# Proteins co-purifying with GFP-tagged SPATA5 (AFG2A) from human HCT116 colon cancer cells

SPATA5, renamed AFG2A, is a AAA-ATPase related to the yeast ribosome maturation factor Drg1. It forms the 55LCC complex with SPATA5L1 (AFG2B), C1orf109 (AIRIM) and CINP. SPATA5-GFP was pulled down with anti-GFP beads from HCT116 colon carcinoma cells and compared by SILAC with a pull-down from control cells.

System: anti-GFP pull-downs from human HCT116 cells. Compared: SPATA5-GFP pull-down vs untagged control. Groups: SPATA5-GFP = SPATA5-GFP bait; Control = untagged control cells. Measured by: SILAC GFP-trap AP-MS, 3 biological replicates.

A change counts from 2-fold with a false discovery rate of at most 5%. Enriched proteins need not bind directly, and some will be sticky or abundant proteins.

Of 920 proteins compared, 12 were enriched.

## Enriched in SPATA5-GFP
- AIRIM, AFG2-interacting ribosome maturation factor [Q9NX04] — 35-fold
- AFG2B, ATPase family gene 2 protein homolog B [Q9BVQ7] — 28-fold
- CINP, Cyclin-dependent kinase 2-interacting protein [Q9BW66] — 27-fold
- AFG2A, ATPase family gene 2 protein homolog A [Q8NB90] — 25-fold
- SNRPA1, U2 small nuclear ribonucleoprotein A' [P09661] — 3-fold
- GTPBP4, GTP-binding protein 4 [Q9BZE4] — 2.8-fold
- EIF6, Eukaryotic translation initiation factor 6 [P56537] — 2.8-fold
- NLE1, Notchless protein homolog 1 [Q9NVX2] — 2.8-fold
- GNL2, Nucleolar GTP-binding protein 2 [Q13823] — 2.5-fold
- RSL24D1, Probable ribosome biogenesis protein RLP24 [Q9UHA3] — 2.4-fold
- TCF25, Ribosome quality control complex subunit TCF25 [Q9BQ70] — 2.2-fold
- STK3, Serine/threonine-protein kinase 3 [Q13188] — 2.1-fold

The three other 55LCC subunits are the most strongly enriched partners. Weaker enrichment of pre-60S maturation factors, namely GTPBP4, EIF6, NLE1, GNL2 and RSL24D1, links the complex to maturing large ribosomal subunits.